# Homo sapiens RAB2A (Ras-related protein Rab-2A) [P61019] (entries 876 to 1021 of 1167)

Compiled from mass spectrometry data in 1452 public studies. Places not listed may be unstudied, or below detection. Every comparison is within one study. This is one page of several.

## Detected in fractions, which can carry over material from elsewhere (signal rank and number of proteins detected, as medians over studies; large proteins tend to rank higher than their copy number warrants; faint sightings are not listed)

* HEK293 cells, exported nanoparticle-condensate complexes — rank 310 of 2500 (1 study)
* HEK293T cells, mitochondria — rank 330 of 2800 (2 studies, 160 to 500)
* fibroblasts, mitochondria — rank 310 of 2300 (1 study)
* prefrontal cortex, small extracellular vesicles — rank 150 of 510 (1 study)
* Brodmann area 39 cortex, sarkosyl-insoluble fraction — rank 240 of 1200 (1 study)
* SH-SY5Y cells, extracellular neuromelanin-like granules — rank 300 of 1900 (1 study)
* kidney organoids, cellular fraction — rank 450 of 4100 (1 study)
* trophectoderm stem cells, extracellular vesicles — rank 330 of 2300 (1 study)
* 16HBE14o- cells, microvesicles — rank 440 of 3800 (1 study)
* brain, sarkosyl-insoluble fraction — rank 360 of 2500 (1 study)
* SK-BR-3 cells, membranes — rank 360 of 2500 (1 study)
* SK-OV-3 cells, extracellular vesicles — rank 240 of 1200 (1 study)
* engineered vascular tissue, ECM-enriched extract (guanidine) — rank 640 of 7800 (1 study)
* H69AR cells, membranes — rank 210 of 830 (1 study)
* MDA-MB-231 cells, membranes — rank 480 of 4300 (1 study)
* BV-173 cells, cell surface — rank 370 of 2500 (1 study)
* C91/PL cells, virions (Homo sapiens with Human T-lymphotropic virus 1) — rank 330 of 2100 (1 study)
* NGP cells, plasma membrane — rank 540 of 5500 (1 study)
* HUVEC, extracellular matrix deposit — rank 310 of 1700 (1 study)
* MHCCLM3 cells, extracellular vesicles — rank 290 of 1500 (1 study)
* HCT116 cells, membranes — rank 410 of 3100 (2 studies, 200 to 630)
* foreskin fibroblasts, cytoplasm — rank 580 of 5900 (1 study)
* virions (Zaire ebolavirus with Homo sapiens) — rank 440 of 3300 (1 study)
* iPSC-derived cortical neurons, insoluble fraction — rank 430 of 3200 (1 study)
* Ewing sarcoma xenograft tumors, plasma membrane (Homo sapiens with Mus musculus) — rank 330 of 1800 (1 study)
* substantia nigra, neuromelanin granules — rank 320 of 1800 (1 study)
* amniotic fluid, extracellular vesicles — rank 490 of 4100 (2 studies, 450 to 530)
* retinal pigment epithelium, mitochondria-enriched fraction — rank 500 of 4100 (1 study)
* pancreatic cancer cell lines, cell surface — rank 460 of 3600 (1 study)
* Caco-2 cells, membranes — rank 400 of 2600 (1 study)
* kidney tubulointerstitium, cellular fraction — rank 350 of 2000 (1 study)
* PC-3 cells, extracellular vesicles — rank 470 of 3600 (1 study)
* U2OS cells, mitochondria — rank 360 of 2100 (1 study)
* HCT116 cells, nucleus — rank 520 of 4100 (2 studies, 280 to 750)
* cerebral cortex, microvessels — rank 630 of 6100 (1 study)
* HEK293 cells, soluble fraction — rank 530 of 4200 (1 study)
* urine, extracellular vesicles — rank 300 of 1300 (2 studies, 260 to 340)
* N/TERT keratinocytes, culture medium — rank 220 of 740 (1 study)
* engineered vascular tissue, soluble extract — rank 740 of 8100 (1 study)
* MOLM-13 cells, mitochondria — rank 380 of 2100 (1 study)
* C-33 A cells, cytoplasm — rank 400 of 2300 (1 study)
* cerebral cortex, synaptosomes — rank 240 of 840 (1 study)
* MIA PaCa-2 cells, membranes — rank 400 of 2300 (1 study)
* liver, microsomes — rank 520 of 3800 (1 study)
* ARPE-19 cells, extracellular vesicles — rank 350 of 1700 (1 study)
* 16HBE14o- cells, microvesicles (Homo sapiens with Mycobacteroides abscessus) — rank 580 of 4500 (1 study)
* HAP1 cells, mitochondria — rank 460 of 2700 (1 study)
* NCI-H358 cells in decellularized lung scaffold, extracellular matrix extract (Homo sapiens with Rattus norvegicus) — rank 480 of 3000 (1 study)
* MM.1S cells, cell surface — rank 480 of 2900 (1 study)
* LNCaP cells, extracellular vesicles — rank 550 of 3800 (1 study)
* appendix, lysosome-enriched fraction — rank 420 of 2100 (1 study)
* endothelial cells, extracellular vesicles — rank 300 of 1100 (1 study)
* MIHA cells, extracellular vesicles — rank 400 of 1800 (1 study)
* angular gyrus, Sarkosyl-soluble fraction — rank 600 of 4000 (1 study)
* substantia nigra pars compacta, neuromelanin granules — rank 330 of 1200 (1 study)
* IMR-90 cells, lysosomes — rank 350 of 1300 (1 study)
* ascites, extracellular vesicles — rank 380 of 1500 (1 study)
* AC16 cells, extracellular vesicles — rank 450 of 2000 (1 study)
* iPSC-derived astrocytes, extracellular vesicles (Homo sapiens with JC polyomavirus) — rank 600 of 3600 (1 study)
* iPSC-derived astrocytes, extracellular vesicles — rank 600 of 3600 (1 study)
* HEK293 cells, mitochondria — rank 560 of 3100 (4 studies, 500 to 630)
* HT-29 cells, extracellular vesicles — rank 500 of 2300 (1 study)
* NCCIT cells, membranes — rank 610 of 3400 (1 study)
* KG-1a cells, SMA-resistant membranes — rank 540 of 2700 (1 study)
* MDA-MB-231 cells, extracellular vesicles — rank 480 of 2100 (2 studies, 420 to 530)
* lung, soluble fraction — rank 510 of 2300 (1 study)
* LS1034 cells, culture medium — rank 810 of 5700 (1 study)
* myeloma plasma cells, cell surface — rank 480 of 2000 (1 study)
* L363 cells, cell surface — rank 580 of 3000 (1 study)
* LAPC-4 cells, extracellular vesicles — rank 810 of 5600 (1 study)
* MHCC97L cells, extracellular vesicles — rank 410 of 1500 (1 study)
* BEL-1 cells, cell surface — rank 520 of 2300 (1 study)
* IMR-90 cells, insoluble fraction — rank 940 of 7300 (1 study)
* MCF10A cells, extracellular vesicles — rank 520 of 2100 (1 study)
* kidney organoids, extracellular matrix — rank 680 of 3500 (1 study)
* skin, cellular extract — rank 440 of 1500 (1 study)
* NCI-H358 tumoroids, extracellular matrix extract — rank 590 of 2500 (1 study)
* K562 cells, mitochondria — rank 660 of 3100 (1 study)
* skin, amyloid fibril extract — rank 510 of 1900 (1 study)
* angular gyrus, sarkosyl-insoluble fraction — rank 1000 of 7500 (1 study)
* HEK293T cells, extracellular vesicles — rank 580 of 2300 (4 studies, 210 to 610)
* pancreatic cancer cell lines, culture medium — rank 500 of 1800 (1 study)
* PC-3 cells, membranes — rank 830 of 4600 (1 study)
* HCT116 cells, mitochondria — rank 670 of 2700 (1 study)
* MCF-7 cells, extracellular vesicles — rank 590 of 2100 (1 study)
* K562 cells, lysosomal insoluble fraction — rank 770 of 3600 (1 study)
* THP-1 cells, culture medium — rank 580 of 2000 (1 study)
* liver, low-speed pellet — rank 780 of 3600 (1 study)
* frontal cortex, sarkosyl-insoluble fraction — rank 620 of 2100 (1 study)
* AMO-1 cells, cell surface — rank 640 of 2200 (1 study)
* KE-37 cells, centrosomes — rank 760 of 3000 (1 study)
* brain microvascular endothelial cells, extracellular vesicles — rank 780 of 2900 (1 study)
* HCT116 cells, cytoplasm — rank 760 of 2700 (1 study)
* MDA-MB-231 cells, cytosol — rank 1000 of 4200 (1 study)
* SW480 cells, culture medium — rank 1100 of 5100 (1 study)
* iPSC-derived astrocytes, culture medium — rank 940 of 3100 (1 study)
* Jurkat cells, extracellular vesicles — rank 1200 of 4600 (1 study)
* HEK293F cells, cytoplasm — rank 1300 of 5700 (1 study)
* RPE1 cells, chromatin — rank 1300 of 4600 (1 study)
* BLaER1 cells, chromatin — rank 1400 of 4800 (1 study)
* K562 cells, NP-40-soluble fraction — rank 1500 of 5400 (1 study)
* fibroblasts, organelles — rank 1900 of 6700 (1 study)
* fibroblasts, organelles (Homo sapiens with Murine respirovirus) — rank 1900 of 6700 (1 study)

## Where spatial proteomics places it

* endoplasmic reticulum — MRC-5 cells, fibroblasts, THP-1 cells
* Golgi apparatus, including endosome and lysosome — MCF7 cells, NCI-H322 cells, U251 cells
* golgi apparatus — liver, HEK293 cells, SGBS adipocytes

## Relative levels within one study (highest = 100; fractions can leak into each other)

* thyroid cancer cells 100, biliary tract cancer cell lines 61, kidney cancer cell lines 51, upper aerodigestive tract cancer cell lines 51, down to haematopoietic and lymphoid cancer cell lines 26
* HCC1569 cells 100, BT-549 cells 94, HCC70 cells 74, HCC1937 cells 65, down to LCC2 cells 43
* MDA-MB-157 cells 100, HCC1143 cells 59, HCC1419 cells 57, T47D cells 52, down to CAL-51 cells 42
* HCC2157 cells 100, BT-549 cells 71, HCC1599 cells 66, SUM185PE cells 64, down to MDA-MB-468 cells 43
* cortical neurons 100, neural progenitor cells 24, induced pluripotent stem cells 20
* hepatocytes 100, hepatic stellate cells 53, Kupffer cells 49, liver sinusoidal endothelial cells 26
* foreskin fibroblasts 100, induced pluripotent stem cells 45, embryoid bodies 41
* RKO cells 100, HT-29 cells 74, induced pluripotent stem cells 50
* foreskin fibroblasts 100, embryoid bodies 49, embryonic stem cells 46
* foreskin fibroblasts 100, embryoid bodies 73, embryonic stem cells 55
* A-498 cells 100, ECRF24 cells 83, Caki-1 cells 54, Caki-2 cells 51, down to ACHN cells 41
* BV-173 cells cell surface 100, BEL-1 cells cell surface 67, SEM cells cell surface 39, KOPN-8 cells cell surface 38, down to EBV B lymphoblastoid cells cell surface 19
* MM1 cells 100, KG-1 cells 93, MOLM-13 cells 92, Mono-Mac-6 cells 64, down to NB4 cells 24
* RPMI-7951 cells 100, SH-4 cells 91, SK-MEL-1 cells 83, G-361 cells 52, down to A375 cells 43
* TT cells 100, COR-L24 cells 72, SU.86.86 cells 66, KYSE-270 cells 37
* foreskin fibroblasts 100, embryonic stem cells 54, 2102Ep cells 42
* NUGC cells 100, HFE cells 83, MKN cells 42
* CAL-33 cells 100, SK-N-AS cells 56, HEK293T cells 35, Jurkat cells 32
* adipocytes 100, white adipose tissue 47, stromal vascular fraction 30
* Huh7 cells 100, PLC/PRF/5 cells 91, SNU-387 cells 87, SNU-182 cells 86, down to Hep3B cells 29
* MCF7 cells 100, LPS141 cells 100, SK-MEL-2 cells 88, A431 cells 87, down to Jurkat cells 47
* SW1990 cells 100, Panc 10.05 cells 66, AsPC-1 cells 46, HPAC cells 42, down to PANC-1 cells 24
* Huh7 cells 100, PH5CM-LTb1 cells 96, PLC/PRF/5 cells 90, SNU-387 cells 87, down to Hep3B cells 29
* gastric tumor tissue 100, gastric tumor stroma 52, gastric tumor tissue immune cells 39
* NOMO-1 cells 100, MOLM-16 cells 42, K562 cells 41
* BT-549 cells 100, MCF10A cells 43, MDA-MB-231 cells 28
* fractions of HEK293T cells: REEP5-positive ER membrane vesicles 100, microsomes 30, whole 9
* fractions of HEK293T cells: SEC61b-positive ER membrane vesicles 100, microsomes 49, whole 21

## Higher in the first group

* dBET6-resistant vs parental, in human A1847 ovarian cancer cells: 1.5× (n=4)
* 3D culture vs 2D adherent culture, control shGFP cells, in human A673 Ewing sarcoma cells: 1.4× (n=3)
* 7 days storage vs immediate processing, citrate tube, in large extracellular vesicles isolated from blood plasma of healthy adults: 2.8× (n=3)
* adipogenic differentiation (14 days) vs undifferentiated, in human bone marrow-derived mesenchymal stromal cells expanded in culture: 2.3× (n=5)
* 50 µM morphine (24 h) vs untreated, in extracellular vesicles released by primary human brain microvascular endothelial cells grown in culture: 1.5× (n=3)
* 100 µM morphine (24 h) vs untreated, in extracellular vesicles released by primary human brain microvascular endothelial cells grown in culture: 1.6× (n=3)
* BT-549 triple-negative breast cancer cells vs non-tumorigenic MCF-10A cells, in human BT-549 breast cancer cells vs human MCF-10A breast epithelial cells: 2.4× (n=9)
* day 25 vs day 0 of differentiation, in human cerebral organoids derived from stem cells: 1.3× (n=4)
* day 43 vs day 0 of differentiation, in human cerebral organoids derived from stem cells: 1.5× (n=4)
* day 70 vs day 0 of differentiation, in human cerebral organoids derived from stem cells: 1.9× (n=4)
* day 120 vs day 0 of differentiation, in human cerebral organoids derived from stem cells: 1.9× (n=4)
* neurons vs neural progenitor cells, in cortical neurons differentiated from human induced pluripotent stem cells vs neural progenitor cells differentiated from human induced pluripotent stem cells: 4.1× (n=6)